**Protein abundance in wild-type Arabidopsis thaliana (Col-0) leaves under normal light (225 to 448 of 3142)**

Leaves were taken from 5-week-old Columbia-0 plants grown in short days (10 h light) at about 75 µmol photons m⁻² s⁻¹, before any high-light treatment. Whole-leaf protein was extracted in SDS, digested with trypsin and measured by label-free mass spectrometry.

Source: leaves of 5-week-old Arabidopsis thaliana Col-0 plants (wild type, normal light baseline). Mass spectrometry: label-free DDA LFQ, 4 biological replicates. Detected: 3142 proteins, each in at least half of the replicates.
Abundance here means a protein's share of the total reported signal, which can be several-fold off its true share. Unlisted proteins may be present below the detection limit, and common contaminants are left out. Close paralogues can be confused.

- At5g06290 2-Cys peroxiredoxin BAS1-like, chloroplastic — 560 ppm
- GSA2 Glutamate-1-semialdehyde 2,1-aminomutase 2, chloroplastic — 560 ppm
- CPX1 Coproporphyrinogen-III oxidase 1, chloroplastic — 560 ppm
- HSP70-3 Heat shock 70 kDa protein 3 — 560 ppm
- At5g14910 AT5g14910/F2G14_30 — 550 ppm
- MTHFR1 Methylenetetrahydrofolate reductase (NADH) 1 — 550 ppm
- HSP70-10 Heat shock 70 kDa protein 10, mitochondrial — 550 ppm
- PORC Protochlorophyllide reductase C, chloroplastic — 550 ppm
- At2g10940 At2g10940/F15K19.1 — 550 ppm
- ARF1 ADP-ribosylation factor 1 — 540 ppm
- AED3 Aspartyl protease AED3 — 540 ppm
- At4g23670 Bet v I/Major latex protein domain-containing protein — 540 ppm
- CHLH Magnesium-chelatase subunit ChlH, chloroplastic — 530 ppm
- RPL4A Large ribosomal subunit protein uL4z — 530 ppm
- PHS1 Alpha-glucan phosphorylase 1 — 530 ppm
- PME3 Pectinesterase/pectinesterase inhibitor 3 — 520 ppm
- RPL21 Large ribosomal subunit protein bL21c — 520 ppm
- CHLM Magnesium protoporphyrin IX methyltransferase, chloroplastic — 520 ppm
- MFP1 MAR-binding filament-like protein 1 — 510 ppm
- PPL1 PsbP-like protein 1, chloroplastic — 510 ppm
- OSCA3.1 Hyperosmolality-gated Ca2+ permeable channel 3.1 — 510 ppm
- PPA6 Soluble inorganic pyrophosphatase 6, chloroplastic — 510 ppm
- PDIL1-1 Protein disulfide isomerase-like 1-1 — 510 ppm
- CYP18-4 Peptidyl-prolyl cis-trans isomerase CYP18-4 — 510 ppm
- RD29A Low-temperature-induced 78 kDa protein — 500 ppm
- At3g15360 Thioredoxin M4, chloroplastic — 500 ppm
- PLDALPHA1 Phospholipase D alpha 1 — 500 ppm
- PSAE2 Photosystem I reaction center subunit IV B, chloroplastic — 500 ppm
- RPL13B Large ribosomal subunit protein eL13z — 500 ppm
- RPL23A Large ribosomal subunit protein uL14x/uL14z/uL14y — 500 ppm
- GSTU20 Glutathione S-transferase U20 — 490 ppm
- VDAC3 Mitochondrial outer membrane protein porin 3 — 490 ppm
- GLYK D-glycerate 3-kinase, chloroplastic — 490 ppm
- rpl2-A Large ribosomal subunit protein uL2cz/uL2cy — 490 ppm
- FSD1 Superoxide dismutase [Fe] 1, chloroplastic — 490 ppm
- TIP2-1 Aquaporin TIP2-1 — 490 ppm
- AT5G17170 — 480 ppm
- At3g54400 Peptidase A1 domain-containing protein — 480 ppm
- At1g29670 GDSL esterase/lipase At1g29670 — 480 ppm
- CAC2 Biotin carboxylase, chloroplastic — 480 ppm
- GLX1 Lactoylglutathione lyase GLX1 — 480 ppm
- At3g61870 Plant/protein — 480 ppm
- At5g58330 Malate dehydrogenase [NADP], chloroplastic — 470 ppm
- At1g70730 Probable phosphoglucomutase, cytoplasmic 2 — 470 ppm
- CAC3 Acetyl-coenzyme A carboxylase carboxyl transferase subunit alpha, chloroplastic — 470 ppm
- RPL21A/RPL21E Large ribosomal subunit protein eL21z/eL21y — 470 ppm
- VTE3 2-methyl-6-phytyl-1,4-hydroquinone methyltransferase, chloroplastic — 460 ppm
- PGM1 2,3-bisphosphoglycerate-independent phosphoglycerate mutase 1 — 460 ppm
- AT5G19780 — 460 ppm
- PAP3 Probable plastid-lipid-associated protein 3, chloroplastic — 460 ppm
- RBG8 Glycine-rich RNA-binding protein 8 — 450 ppm
- At2g35410 Putative chloroplast RNA binding protein — 450 ppm
- CDSP32 Thioredoxin-like protein CDSP32, chloroplastic — 450 ppm
- RPL15A/RPL15B Large ribosomal subunit protein eL15z — 450 ppm
- atpE ATP synthase epsilon chain, chloroplastic — 450 ppm
- GAPC2 Glyceraldehyde-3-phosphate dehydrogenase GAPC2, cytosolic — 440 ppm
- At3g61260 Uncharacterized protein At3g61260 — 440 ppm
- GWD1 Alpha-glucan water dikinase 1, chloroplastic — 440 ppm
- NIT1 Nitrilase 1 — 430 ppm
- MBD10 Methyl-CpG-binding domain-containing protein 10 — 430 ppm
- DXR 1-deoxy-D-xylulose 5-phosphate reductoisomerase, chloroplastic — 430 ppm
- At1g57720 Probable elongation factor 1-gamma 2 — 430 ppm
- RPE Ribulose-5-phosphate-3-epimerase, chloroplastic — 430 ppm
- RPL26A Large ribosomal subunit protein uL24z — 430 ppm
- petD Cytochrome b6-f complex subunit 4 — 420 ppm
- TPP2 Tripeptidyl-peptidase 2 — 420 ppm
- MPPbeta Probable mitochondrial-processing peptidase subunit beta, mitochondrial — 420 ppm
- FFC Signal recognition particle subunit SRP54, chloroplastic — 420 ppm
- RAN1/RAN3/RAN2 GTP-binding nuclear protein Ran-1 — 410 ppm
- RPL27 Large ribosomal subunit protein bL27c — 410 ppm
- MS2 5-methyltetrahydropteroyltriglutamate--homocysteine methyltransferase 2 — 410 ppm
- At1g78850 EP1-like glycoprotein 3 — 410 ppm
- PED1 3-ketoacyl-CoA thiolase 2, peroxisomal — 410 ppm
- GLYR1 Glyoxylate/succinic semialdehyde reductase 1 — 400 ppm
- RPS18A Small ribosomal subunit protein uS13z/uS13y/uS13x — 400 ppm
- SOQ1 Protein SUPPRESSOR OF QUENCHING 1, chloroplastic — 400 ppm
- CYSC1 Bifunctional L-3-cyanoalanine synthase/cysteine synthase C1, mitochondrial — 400 ppm
- At5g24490 30S ribosomal protein — 390 ppm
- At1g78830 EP1-like glycoprotein 2 — 390 ppm
- At1g33590 Leucine-rich repeat (LRR) family protein — 390 ppm
- PNSB1 Photosynthetic NDH subunit of subcomplex B 1, chloroplastic — 390 ppm
- DHAR1 Glutathione S-transferase DHAR1, mitochondrial — 390 ppm
- At1g07660 Histone H4 — 390 ppm
- TL17 Thylakoid lumenal 17.4 kDa protein, chloroplastic — 390 ppm
- At4g02530 Thylakoid lumenal 16.5 kDa protein, chloroplastic — 380 ppm
- DAP LL-diaminopimelate aminotransferase, chloroplastic — 380 ppm
- GSTF9 Glutathione S-transferase F9 — 380 ppm
- CURT1B Protein CURVATURE THYLAKOID 1B, chloroplastic — 380 ppm
- At3g20820 Leucine-rich repeat-containing N-terminal plant-type domain-containing protein — 380 ppm
- DIM Delta(24)-sterol reductase — 380 ppm
- At5g02240 Uncharacterized protein At5g02240 — 380 ppm
- CRT1 Calreticulin-1 — 370 ppm
- RPS17 Small ribosomal subunit protein uS17c — 370 ppm
- PRXIIF Peroxiredoxin-2F, mitochondrial — 370 ppm
- MPH1 Protein MAINTENANCE OF PSII UNDER HIGH LIGHT 1 — 370 ppm
- TRXM2 Thioredoxin M2, chloroplastic — 370 ppm
- At3g05900 Uncharacterized protein — 370 ppm
- CRD1 Magnesium-protoporphyrin IX monomethyl ester [oxidative] cyclase, chloroplastic — 360 ppm
- RPS20 Small ribosomal subunit protein bS20c — 360 ppm
- PGI1 Glucose-6-phosphate isomerase 1, chloroplastic — 360 ppm
- At2g20420 Succinate--CoA ligase [ADP-forming] subunit beta, mitochondrial — 360 ppm
- atpI ATP synthase subunit a, chloroplastic — 360 ppm
- At1g13930 Nodulin-related protein 2 — 360 ppm
- PDX11 Pyridoxal 5'-phosphate synthase subunit PDX1.1 — 360 ppm
- rpl14 Large ribosomal subunit protein uL14c — 360 ppm
- IIL1 3-isopropylmalate dehydratase large subunit, chloroplastic — 360 ppm
- PIP2-7 Aquaporin PIP2-7 — 350 ppm
- SECA1 Protein translocase subunit SECA1, chloroplastic — 350 ppm
- LTA2 Dihydrolipoyllysine-residue acetyltransferase component 4 of pyruvate dehydrogenase complex, chloroplastic — 350 ppm
- TIF3A1 Eukaryotic translation initiation factor 3 subunit A — 350 ppm
- rps7-A Small ribosomal subunit protein uS7cz/uS7cy — 350 ppm
- ZEP Zeaxanthin epoxidase, chloroplastic — 350 ppm
- ACR11 ACT domain-containing protein ACR11 — 350 ppm
- RPS3AA Small ribosomal subunit protein eS1z — 350 ppm
- ABCG36 ABC transporter G family member 36 — 350 ppm
- SKU5 Monocopper oxidase-like protein SKU5 — 340 ppm
- At5g28840 GDP-mannose 3,5-epimerase — 340 ppm
- rps8 Small ribosomal subunit protein uS8c — 340 ppm
- GAPC1 Glyceraldehyde-3-phosphate dehydrogenase GAPC1, cytosolic — 340 ppm
- RIDA Reactive Intermediate Deaminase A, chloroplastic — 340 ppm
- PER12 Peroxidase 12 — 340 ppm
- RPS6B Small ribosomal subunit protein eS6y — 340 ppm
- CCH Copper transport protein CCH — 340 ppm
- At2g25730 Zinc finger FYVE domain protein — 340 ppm, found in 3 of 4
- CHLI1 Magnesium-chelatase subunit ChlI-1, chloroplastic — 340 ppm
- NIT3 Nitrilase 3 — 340 ppm
- MLP423 MLP-like protein 423 — 340 ppm
- TS1 Threonine synthase 1, chloroplastic — 340 ppm
- At1g29880 Glycine--tRNA ligase, mitochondrial 1 — 330 ppm
- PAP1 Probable plastid-lipid-associated protein 1, chloroplastic — 330 ppm
- At1g29660 GDSL esterase/lipase At1g29660 — 330 ppm
- At3g47520 Malate dehydrogenase, chloroplastic — 330 ppm
- AAE3 Oxalate--CoA ligase — 330 ppm
- GDPDL1 Glycerophosphodiester phosphodiesterase GDPDL1 — 330 ppm
- EMB2360 Glutathione reductase, chloroplastic — 330 ppm
- At3g59780 Rhodanese/Cell cycle control phosphatase superfamily protein — 330 ppm
- RPL10 Large ribosomal subunit protein uL10c — 320 ppm
- SVR3 Putative elongation factor TypA-like SVR3, chloroplastic — 320 ppm
- HEMB1 Delta-aminolevulinic acid dehydratase 1, chloroplastic — 320 ppm
- At4g34450 Coatomer subunit gamma — 320 ppm
- TIP1-2 Aquaporin TIP1-2 — 320 ppm
- PSB28 Photosystem II reaction center PSB28 protein, chloroplastic — 320 ppm
- ndhH NAD(P)H-quinone oxidoreductase subunit H, chloroplastic — 320 ppm
- CHLD Magnesium-chelatase subunit ChlD, chloroplastic — 320 ppm
- YchF1 Obg-like ATPase 1 — 320 ppm
- ALATS Alanine--tRNA ligase — 320 ppm
- RACK1A Small ribosomal subunit protein RACK1z — 320 ppm
- GBSS1 Granule-bound starch synthase 1, chloroplastic/amyloplastic — 320 ppm
- HCF244 Protein HIGH CHLOROPHYLL FLUORESCENCE PHENOTYPE 244, chloroplastic — 320 ppm
- At1g52510 (thale cress) hypothetical protein — 320 ppm
- UGP2 UTP--glucose-1-phosphate uridylyltransferase 2 — 320 ppm
- APM1 Aminopeptidase M1 — 320 ppm
- VDAC1 Mitochondrial outer membrane protein porin 1 — 310 ppm
- At5g38660 Uncharacterized protein At5g38660 — 310 ppm
- BOU Mitochondrial carnitine/acylcarnitine carrier-like protein — 310 ppm
- DHAR3 Glutathione S-transferase DHAR3, chloroplastic — 310 ppm
- BTR1 Protein BTR1 — 310 ppm
- PKP1 Plastidial pyruvate kinase 1, chloroplastic — 310 ppm
- PPOX1 Protoporphyrinogen oxidase 1, chloroplastic — 310 ppm
- LTP1 Non-specific lipid-transfer protein 1 — 310 ppm
- At1g30230 Elongation factor 1-delta 1 — 300 ppm
- At1g24360 3-oxoacyl-[acyl-carrier-protein] reductase, chloroplastic — 300 ppm
- TIC55 Protein TIC 55, chloroplastic — 300 ppm
- CLPP4 ATP-dependent Clp protease proteolytic subunit 4, chloroplastic — 300 ppm
- AMY3 Alpha-amylase 3, chloroplastic — 300 ppm
- FTSH1 ATP-dependent zinc metalloprotease FTSH 1, chloroplastic — 300 ppm
- BCA4 Beta carbonic anhydrase 4 — 300 ppm
- BAM3 Beta-amylase 3, chloroplastic — 300 ppm
- NADP-ME2 NADP-dependent malic enzyme 2 — 290 ppm
- PDH-E1 ALPHA Pyruvate dehydrogenase E1 component subunit alpha-3, chloroplastic — 290 ppm
- MPPalpha1 Probable mitochondrial-processing peptidase subunit alpha-1, mitochondrial — 290 ppm
- BASS2 Sodium/pyruvate cotransporter BASS2, chloroplastic — 290 ppm
- DPE2 4-alpha-glucanotransferase DPE2 — 290 ppm
- REC2 Protein REDUCED CHLOROPLAST COVERAGE 2 — 290 ppm
- GSA1 Glutamate-1-semialdehyde 2,1-aminomutase 1, chloroplastic — 290 ppm
- ALDH2B4 Aldehyde dehydrogenase family 2 member B4, mitochondrial — 290 ppm
- GLN1-2 Glutamine synthetase cytosolic isozyme 1-2 — 290 ppm
- At3g12390 Nascent polypeptide-associated complex subunit alpha-like protein 1 — 280 ppm
- RGGC RGG repeats nuclear RNA binding protein C — 280 ppm
- PDH2 Pyruvate dehydrogenase E1 component subunit beta-1, mitochondrial — 280 ppm
- RPL6A Large ribosomal subunit protein eL6z — 280 ppm
- ACO1 Aconitate hydratase 1 — 280 ppm
- EMB86 Alanine--tRNA ligase, chloroplastic/mitochondrial — 280 ppm
- STR9 Rhodanese-like domain-containing protein 9, chloroplastic — 280 ppm
- At5g11200 RNA helicase — 280 ppm
- THFS Formate--tetrahydrofolate ligase — 280 ppm
- GGAT2 Glutamate--glyoxylate aminotransferase 2 — 280 ppm
- At3g08740 Elongation factor P (EF-P) family protein — 280 ppm
- RPL19A Large ribosomal subunit protein eL19x — 280 ppm
- FD1 Ferredoxin-1, chloroplastic — 280 ppm
- METK3 S-adenosylmethionine synthase 3 — 270 ppm
- RPN2 Dolichyl-diphosphooligosaccharide--protein glycosyltransferase subunit 2 — 270 ppm
- HEME1 Uroporphyrinogen decarboxylase 1, chloroplastic — 270 ppm
- CLPB3 Chaperone protein ClpB3, chloroplastic — 270 ppm
- At3g58140 Phenylalanine--tRNA ligase, chloroplastic/mitochondrial — 270 ppm
- TUBB5 Tubulin beta-5 chain — 270 ppm
- DIT1 Dicarboxylate transporter 1, chloroplastic — 270 ppm
- DBP Remorin — 270 ppm
- XTH4 Xyloglucan endotransglucosylase/hydrolase protein 4 — 270 ppm
- FDH1 Formate dehydrogenase, chloroplastic/mitochondrial — 270 ppm
- LIR1 Light-regulated protein 1, chloroplastic — 270 ppm
- VHA-E1 V-type proton ATPase subunit E1 — 270 ppm
- NDPK2 Nucleoside diphosphate kinase II, chloroplastic — 260 ppm
- TOC75-3 Protein TOC75-3, chloroplastic — 260 ppm
- clpP1 Chloroplastic ATP-dependent Clp protease proteolytic subunit 1 — 260 ppm
- At1g17220 Translation initiation factor IF-2, chloroplastic — 260 ppm
- NMT2 Phosphoethanolamine N-methyltransferase 2 — 260 ppm
- AT1G45201 — 260 ppm
- GSTF10 Glutathione S-transferase F10 — 260 ppm
- CNX1 Calnexin homolog 1 — 260 ppm
- FBA6 Fructose-bisphosphate aldolase 6, cytosolic — 260 ppm
- FKBP16-3 Peptidyl-prolyl cis-trans isomerase FKBP16-3, chloroplastic — 250 ppm
- At1g23190 Probable phosphoglucomutase, cytoplasmic 1 — 250 ppm
- PDX13 Pyridoxal 5'-phosphate synthase subunit PDX1.3 — 250 ppm
- APXT L-ascorbate peroxidase T, chloroplastic — 250 ppm
- At3g13930 Dihydrolipoyllysine-residue acetyltransferase component 2 of pyruvate dehydrogenase complex, mitochondrial — 250 ppm
- OEP161 Outer envelope pore protein 16-1, chloroplastic — 250 ppm
- PGDH1 D-3-phosphoglycerate dehydrogenase 1, chloroplastic — 250 ppm
- AHA1 ATPase 1, plasma membrane-type — 250 ppm
- rps2 Small ribosomal subunit protein uS2c — 250 ppm
- ACT7 Actin-7 — 250 ppm
- CYP18-3 Peptidyl-prolyl cis-trans isomerase CYP18-3 — 250 ppm
- RPL28A Large ribosomal subunit protein eL28z — 250 ppm
- ATPC ATP synthase subunit gamma, mitochondrial — 250 ppm